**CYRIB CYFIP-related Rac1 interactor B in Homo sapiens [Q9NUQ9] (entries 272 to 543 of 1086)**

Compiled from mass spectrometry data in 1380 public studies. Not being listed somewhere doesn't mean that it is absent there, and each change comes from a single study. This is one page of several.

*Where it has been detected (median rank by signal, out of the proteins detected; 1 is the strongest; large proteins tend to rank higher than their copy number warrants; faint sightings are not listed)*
medulloblastoma tumor  rank 1300 of 8300 (1 study)
SNU-C5 cells  rank 1200 of 8000 (1 study)
RD cells  rank 1200 of 7700 (2 studies, 660 to 1800)
lymphoblastoid cells  rank 840 of 3600 (2 studies, 710 to 970)
UM-UC-3 cells  rank 900 of 4100 (2 studies, 630 to 1200)
carotid atherosclerotic plaque  rank 770 of 3000 (2 studies, 750 to 790)
iPSC-derived neurons  rank 1200 of 6800 (6 studies, 310 to 2100)
pancreatic tumor  rank 1000 of 5100 (4 studies, 780 to 1300)
LS1034 cells  rank 1200 of 7900 (1 study)
iPSC-derived cardiomyocyte differentiation culture  rank 930 of 4400 (1 study)
prefrontal cortex  rank 570 of 1600 (3 studies, 280 to 690)
MCF10A cells  rank 950 of 4500 (10 studies, middle half 850 to 1200)
Ewing sarcoma cells  rank 1200 of 7300 (1 study)
MUTZ-3 cells  rank 920 of 4200 (1 study)
bronchial epithelial cells (Homo sapiens with Severe acute respiratory syndrome-related coronavirus)  rank 1000 of 5400 (1 study)
adipocytes  rank 870 of 3700 (2 studies, 580 to 1200)
C-28/I2 cells  rank 880 of 3800 (1 study)
U1 cells (Homo sapiens with Human immunodeficiency virus 1)  rank 1100 of 6400 (1 study)
HEK293A cells  rank 940 of 4400 (1 study)
NCI-H2030 cells  rank 1100 of 5600 (2 studies, 1000 to 1100)
olfactory bulb  rank 790 of 3000 (2 studies, 740 to 830)
ovarian clear cell carcinoma cells  rank 1100 of 6100 (1 study)
mural thrombus  rank 600 of 1700 (1 study)
high-grade glioma  rank 850 of 3500 (2 studies, 650 to 1000)
A375 cells  rank 1100 of 5500 (15 studies, middle half 870 to 1400)
A549 cells (Homo sapiens with Simian adenovirus Y25 with Severe acute respiratory syndrome coronavirus 2)  rank 1200 of 6400 (1 study)
Patu-T cells  rank 760 of 2800 (1 study)
451Lu cells  rank 910 of 4000 (1 study)
kidney tubular epithelial cells  rank 1400 of 9200 (1 study)
CD4+CCR6+ T cells  rank 1000 of 5000 (1 study)
HBEC3-KT cells  rank 990 of 4600 (1 study)
H226 cells  rank 820 of 3100 (1 study)
CHME3 cells  rank 900 of 3800 (1 study)
UT-7 cells  rank 1100 of 5900 (1 study)
head and neck squamous cell carcinoma tumor  rank 1400 of 9200 (1 study)
SD-1 cells  rank 1100 of 5700 (1 study)
LS174T cells  rank 1000 of 4700 (2 studies, 740 to 1300)
T24 cells  rank 800 of 3000 (3 studies, 770 to 1600)
colorectal tumor  rank 930 of 4000 (5 studies, 850 to 1700)
oral squamous cell carcinoma  rank 1000 of 4600 (1 study)
sonicate fluid  rank 640 of 1900 (2 studies, 600 to 680)
stem cell-derived islets  rank 1000 of 4700 (1 study)
786-O cells  rank 600 of 1600 (1 study)
Ishikawa cells  rank 1100 of 5400 (2 studies, 760 to 1400)
endothelial colony forming cells  rank 1400 of 8300 (1 study)
RERF-LC-KJ cells  rank 860 of 3300 (1 study)
HPAC cells  rank 980 of 4300 (2 studies, 880 to 1100)
LS180 cells  rank 1600 of 11000 (1 study)
bronchial epithelial cells (Homo sapiens with Severe acute respiratory syndrome coronavirus 2)  rank 1100 of 5400 (1 study)
cultured adipocytes  rank 1200 of 6000 (1 study)
KM12 cells  rank 1100 of 5500 (2 studies, 440 to 1800)
stem cell-derived cardiomyocyte aggregates  rank 960 of 4000 (1 study)
iPSC-derived neural cells  rank 1400 of 8300 (1 study)
BE(2)-C cells  rank 1100 of 5400 (2 studies, 760 to 1500)
92-1 cells  rank 830 of 2900 (1 study)
DAOY cells  rank 1200 of 5900 (2 studies, 830 to 1500)
LX-2 cells  rank 1300 of 7300 (2 studies, 700 to 1900)
endometrium  rank 970 of 4000 (1 study)
A549-ACE2 cells (Homo sapiens with Severe acute respiratory syndrome coronavirus 2)  rank 1200 of 5700 (3 studies, 690 to 1200)
gastric cancer cell lines  rank 1300 of 7500 (1 study)
podocytes  rank 800 of 2700 (2 studies, 660 to 930)
BT-549 cells  rank 1200 of 5900 (4 studies, 950 to 1200)
GSC456 glioblastoma stem cells  rank 1300 of 7000 (1 study)
SW620 cells  rank 1100 of 5000 (6 studies, 720 to 1400)
CD34+ bone marrow cells  rank 1000 of 4100 (1 study)
Calu-3 cells  rank 1400 of 7400 (2 studies, 770 to 1900)
midbrain organoids  rank 1000 of 4400 (2 studies, 630 to 1400)
embryoid bodies  rank 1300 of 7200 (1 study)
gastric tumor tissue immune cells  rank 640 of 1600 (1 study)
cancer cell lines  rank 1300 of 6900 (2 studies, 980 to 1600)
PNT1A cells  rank 1100 of 5300 (1 study)
HaCaT cells  rank 1100 of 4900 (6 studies, 1000 to 3600)
A549-hACE2 cells (Homo sapiens with Severe acute respiratory syndrome coronavirus 2)  rank 1300 of 6700 (1 study)
neural progenitor cells  rank 1300 of 7300 (3 studies, 1200 to 1700)
LPS141 cells  rank 1300 of 6600 (1 study)
colon  rank 1100 of 4300 (8 studies, middle half 840 to 1400)
SK-N-BE(2) cells (Homo sapiens with Human alphaherpesvirus 3)  rank 1200 of 5600 (1 study)
differentiated neural progenitor cells  rank 1200 of 5900 (1 study)
urinary bladder  rank 1100 of 4600 (1 study)
limbal epithelial stem cells  rank 1000 of 4100 (1 study)
hepatocyte-like cells  rank 920 of 3300 (1 study)
2-cell embryo  rank 1300 of 6100 (1 study)
SUP-T1 cells  rank 840 of 2700 (2 studies, 770 to 900)
skin-derived mast cells  rank 1000 of 4100 (1 study)
enteroids  rank 1300 of 6300 (1 study)
honeycomb cyst airway  rank 960 of 3500 (1 study)
stem cell-derived cerebral organoids  rank 1200 of 5600 (1 study)
lung  rank 920 of 3200 (10 studies, middle half 860 to 1600)
A431/CCKBR cells  rank 960 of 3500 (1 study)
cerebellar cortex  rank 630 of 1500 (1 study)
bronchial epithelial cells  rank 980 of 3600 (2 studies, 850 to 1100)
blood outgrowth endothelial cells  rank 1500 of 8300 (1 study)
OECM-1 cells  rank 1300 of 6700 (1 study)
MO3.13 cells  rank 730 of 2000 (3 studies, 400 to 970)
HFFF2 cells  rank 1300 of 6700 (1 study)
SK-OV-3 cells  rank 1100 of 4400 (4 studies, 790 to 2000)
HPAF-II cells  rank 1000 of 3800 (2 studies, 900 to 1100)
glioblastoma  rank 940 of 3200 (7 studies, 510 to 1700)
Capan-2 cells  rank 1000 of 3700 (2 studies)
mesangial cells  rank 1400 of 6800 (1 study)
BT-20 cells  rank 1300 of 6000 (2 studies, 610 to 2000)
A549-ACE2 cells  rank 1300 of 5700 (3 studies, 730 to 1400)
cortical organoids  rank 1200 of 4900 (4 studies, 990 to 1600)
A549-hACE2 cells  rank 1400 of 6700 (1 study)
MDA-MB-231 cells  rank 1100 of 4300 (38 studies, middle half 860 to 1600)
293T cells (Homo sapiens with Severe acute respiratory syndrome coronavirus 2)  rank 1500 of 7600 (1 study)
cardiac endothelial cells  rank 1500 of 8400 (1 study)
DLD-1 cells  rank 1200 of 4600 (7 studies, 610 to 1400)
pluripotent stem cell-derived neurons  rank 1100 of 4100 (1 study)
pancreatic tumor stroma  rank 740 of 1900 (1 study)
meningioma  rank 680 of 1600 (2 studies, 670 to 680)
colorectal cancer organoids  rank 1300 of 6200 (3 studies, 1200 to 1500)
KM12L4a cells  rank 1300 of 5600 (1 study)
iPSC-derived cardiac cells  rank 1400 of 6800 (1 study)
neuroepithelial stem cells  rank 970 of 3200 (1 study)
T47D cells  rank 1100 of 4300 (8 studies, middle half 740 to 1600)
HL-60 cells  rank 1300 of 5400 (5 studies, 690 to 1900)
CD4+ CAR-T cells  rank 1200 of 5100 (1 study)
H4 neuroglioma cells  rank 1000 of 3500 (1 study)
paraganglioma  rank 1000 of 3500 (1 study)
meninges  rank 900 of 2800 (2 studies, 390 to 1400)
OMM2.5 cells  rank 1000 of 3400 (1 study)
A-498 cells  rank 1300 of 5300 (2 studies, 940 to 1600)
GP2d cells  rank 1400 of 6200 (1 study)
iPSC-derived midbrain dopaminergic neurons  rank 1400 of 6800 (2 studies, 770 to 2100)
intestinal epithelial cell monolayers  rank 1300 of 5500 (1 study)
astrocytes (Homo sapiens with Severe acute respiratory syndrome coronavirus 2)  rank 1300 of 5600 (1 study)
tumor  rank 1400 of 6200 (1 study)
Hs 578T cells  rank 1300 of 5600 (2 studies, 960 to 1700)
KMS-34 cells  rank 1200 of 4700 (1 study)
urothelial cells  rank 1500 of 7500 (1 study)
tear fluid  rank 910 of 2700 (6 studies, 590 to 970)
motor cortex  rank 970 of 3000 (1 study)
pancreatic ductal adenocarcinoma cells  rank 670 of 1400 (1 study)
PANC-1 and stellate cell co-culture  rank 820 of 2200 (1 study)
lung adenocarcinoma cells  rank 1300 of 5600 (3 studies, 570 to 3200)
WM-266-4 cells  rank 880 of 2500 (1 study)
AMO-1 cells  rank 1100 of 3900 (2 studies, 990 to 1200)
SH-SY5Y cells  rank 1500 of 7500 (13 studies, middle half 960 to 2600)
melanoma  rank 1500 of 7300 (3 studies, 200 to 2000)
MIA PaCa-2 cells  rank 1300 of 5600 (10 studies, middle half 1200 to 1700)
A2780 cells  rank 1500 of 7300 (3 studies, 1300 to 1800)
A549 cells (Homo sapiens with Severe acute respiratory syndrome coronavirus 2)  rank 1100 of 4100 (4 studies, 500 to 1800)
MDA-MB-468 cells  rank 1300 of 5600 (5 studies, 780 to 2500)
organotypic epidermis  rank 1500 of 6700 (1 study)
hepatic progenitor cells  rank 1000 of 3400 (1 study)
ileum  rank 1100 of 3500 (1 study)
cerebellum  rank 1100 of 3700 (4 studies, 440 to 1400)
MD55A3 cells  rank 1600 of 7700 (1 study)
SQ20B cells  rank 1000 of 3200 (1 study)
SCC61 cells  rank 1000 of 3300 (1 study)
HEK293T cells  rank 1300 of 5400 (43 studies, middle half 1200 to 1600)
thyroid gland  rank 1200 of 4100 (2 studies, 1000 to 1300)
EBC-1 cells  rank 1300 of 5000 (2 studies, 970 to 1600)
urothelial cells (Homo sapiens with BK polyomavirus)  rank 1600 of 7500 (1 study)
tumor-associated macrophages  rank 1200 of 4700 (2 studies, 370 to 2100)
HUVEC-CS cells  rank 1400 of 5900 (1 study)
bone marrow leukemic blasts  rank 850 of 2200 (1 study)
HFFF2 cells (Homo sapiens with Human betaherpesvirus 5)  rank 1500 of 6800 (1 study)
GAMG cells  rank 1500 of 7000 (2 studies, 1100 to 1900)
LGG275 astrocytoma cells  rank 1300 of 5300 (1 study)
astrocytes (Homo sapiens with Human immunodeficiency virus 1 with Severe acute respiratory syndrome coronavirus 2)  rank 1400 of 5600 (1 study)
OVSAHO cells  rank 1300 of 5000 (1 study)
trophectoderm-like cells  rank 1700 of 8600 (1 study)
H292 cells  rank 760 of 1700 (1 study)
type 1 skeletal muscle fibers  rank 800 of 1900 (1 study)
HFE145 cells  rank 900 of 2400 (1 study)
soleus muscle  rank 1300 of 4700 (2 studies, 600 to 1900)
Caki-2 cells  rank 1100 of 3300 (1 study)
adipose tissue mast cells  rank 1000 of 3000 (1 study)
hTERT RPE-1 cells  rank 1600 of 7100 (3 studies, 1200 to 1800)
ARPE-19 cells  rank 1500 of 6600 (2 studies, 1300 to 1700)
A549 cells (Homo sapiens with Human adenovirus C serotype 5)  rank 1400 of 5600 (1 study)
MCF-7 cells  rank 1300 of 4600 (30 studies, middle half 1100 to 1800)
N/TERT keratinocytes  rank 1300 of 4700 (1 study)
thoracic aorta  rank 1600 of 6800 (1 study)
cerebral organoids  rank 1500 of 6100 (7 studies, 320 to 2100)
HFF-1 cells  rank 1400 of 5400 (3 studies, 1400 to 2100)
myocardium  rank 1500 of 6000 (1 study)
ChiPS4 cells  rank 1200 of 3900 (1 study)
VCaP cells  rank 1500 of 6300 (2 studies, 1300 to 1700)
JeKo-1 cells  rank 1400 of 5500 (1 study)
HUVEC  rank 1500 of 6300 (6 studies, 770 to 2500)
neuroblastoma cells  rank 980 of 2700 (2 studies, 890 to 1100)
neural stem cell spheroids  rank 980 of 2600 (1 study)
differentiated SH-SY5Y cells  rank 700 of 1300 (1 study)
induced pluripotent stem cells  rank 1600 of 7300 (17 studies, middle half 1400 to 2400)
glioblastoma stem cells  rank 1000 of 2900 (2 studies, 720 to 1400)
red blood cells  rank 560 of 840 (1 study)
NCI-H1650 cells  rank 1100 of 3300 (1 study)
infrarenal aorta  rank 930 of 2300 (1 study)
skin mast cells  rank 1000 of 2900 (1 study)
induced neurons  rank 1500 of 5900 (5 studies, 960 to 2000)
pancreatic tumor epithelium  rank 1100 of 3200 (1 study)
MelJuSo cells  rank 1400 of 5000 (2 studies, 1100 to 1700)
cholangiocytes  rank 1700 of 7500 (1 study)
skin tumor  rank 1200 of 3500 (2 studies, 320 to 2000)
luminal progenitor cells  rank 1500 of 5800 (1 study)
lung endothelial cells  rank 1800 of 8500 (1 study)
lymph node perfusate  rank 760 of 1500 (1 study)
skin  rank 1200 of 3400 (9 studies, middle half 980 to 1800)
SW480 cells  rank 1600 of 6700 (8 studies, middle half 1300 to 2000)
22Rv1 cells  rank 1400 of 5100 (8 studies, middle half 1200 to 1800)
esophagus  rank 1500 of 5800 (3 studies, 1200 to 2000)
frontal lobe  rank 1100 of 3000 (1 study)
ES-2 cells  rank 1400 of 4800 (1 study)
CaOV3 cells  rank 1400 of 5000 (1 study)
umbilical vein endothelial cells  rank 1500 of 5600 (4 studies, 930 to 2000)
ECRF24 cells  rank 1200 of 3300 (1 study)
ACHN cells  rank 1200 of 3400 (1 study)
anus  rank 1000 of 2600 (1 study)
intestinal organoid monolayers (Homo sapiens with microbial community)  rank 1600 of 6300 (1 study)
Expi293F cells  rank 1200 of 3400 (1 study)
cardiac organoids  rank 1500 of 5200 (2 studies, 1100 to 1800)
iPSC-derived cardiomyocytes  rank 1400 of 4600 (8 studies, middle half 1000 to 1900)
kidney endothelial cells  rank 1900 of 8500 (1 study)
astrocytes  rank 1400 of 4800 (2 studies, 1300 to 1500)
skull  rank 1300 of 4200 (2 studies, 1000 to 1600)
pancreatic duct-like organoids  rank 1300 of 4200 (1 study)
SUIT-2 cells  rank 1000 of 2500 (1 study)
Hs 766T cells  rank 1100 of 2700 (1 study)
thrombus  rank 850 of 1800 (2 studies, 790 to 920)
liver endothelial cells  rank 1900 of 8400 (1 study)
aortic endothelial cells  rank 1600 of 6100 (2 studies, 1000 to 2200)
HT-1080 cells  rank 1400 of 4600 (4 studies, 1100 to 1900)
telencephalic organoids  rank 1600 of 5900 (1 study)
Flp-In 293 cells  rank 1800 of 7700 (1 study)
SiHa cells  rank 780 of 1400 (1 study)
fibroblastic foci  rank 1100 of 2700 (1 study)
293T cells  rank 1500 of 5400 (2 studies, 1400 to 1700)
WPMY-1 cells  rank 1100 of 3100 (1 study)
T-REx-293 cells  rank 1700 of 7100 (2 studies, 1500 to 2000)
differentiated neurons  rank 1200 of 3200 (1 study)
MRC-5 cells (Homo sapiens with Simian adenovirus Y25 with Severe acute respiratory syndrome coronavirus 2)  rank 1600 of 5900 (1 study)
ocular surface  rank 830 of 1600 (1 study)
dermal microvascular endothelial cells  rank 1700 of 6700 (2 studies, 710 to 2700)
1321N1 cells  rank 2200 of 11000 (1 study)
keratinocytes  rank 1300 of 4000 (5 studies, 860 to 1500)
lung alveoli  rank 860 of 1700 (1 study)
SW480 and SW620 cells  rank 1300 of 3700 (1 study)
synovial membrane  rank 1700 of 7000 (1 study)
melanoma tumor  rank 1100 of 2700 (1 study)
exocrine pancreas parenchyma  rank 1000 of 2500 (1 study)
nasal secretions  rank 780 of 1400 (1 study)
HepAD38 cells  rank 1400 of 4400 (1 study)
choroid plexus organoids  rank 1700 of 6300 (1 study)
low-grade serous ovarian carcinoma cell lines  rank 1600 of 5500 (1 study)
HPDE cells  rank 1100 of 2500 (1 study)
amnion  rank 970 of 2100 (1 study)
hTERT-BJ-5ta fibroblasts  rank 1000 of 2300 (1 study)
brain endothelial cells  rank 2000 of 8500 (1 study)
HPNE cells  rank 1500 of 4900 (1 study)
Caki-1 cells  rank 1100 of 2800 (2 studies, 1000 to 1200)
HEK293 cells  rank 1600 of 6000 (43 studies, middle half 1300 to 2000)
NUGC cells  rank 1000 of 2200 (1 study)
CFPAC-1 cells  rank 1000 of 2300 (1 study)
myotubes  rank 1300 of 3500 (2 studies, 730 to 1800)
MDA-MB-436 cells  rank 870 of 1600 (1 study)
alveoli  rank 800 of 1400 (1 study)
visceral adipose tissue  rank 1000 of 2300 (3 studies, 890 to 1100)
iPSC-derived retinal pigment epithelium  rank 1900 of 7600 (1 study)
exocrine pancreas  rank 1700 of 5800 (2 studies, 1400 to 1900)
urothelial tumor cells  rank 1300 of 3700 (1 study)
kidney organoids  rank 1400 of 3800 (2 studies, 1000 to 1700)
heart left ventricle  rank 1600 of 5500 (3 studies, 1200 to 2000)
KGN cells  rank 1400 of 4100 (3 studies, 1300 to 1400)
SK-MEL-147 cells  rank 2000 of 8000 (1 study)
C1R cells  rank 1000 of 2200 (1 study)
Ramos cells  rank 1500 of 4500 (5 studies, 690 to 1800)
amniotic fluid  rank 920 of 1700 (2 studies, 890 to 960)
colon goblet cells  rank 1800 of 6800 (1 study)
adrenal gland  rank 1800 of 6300 (3 studies, 1400 to 2100)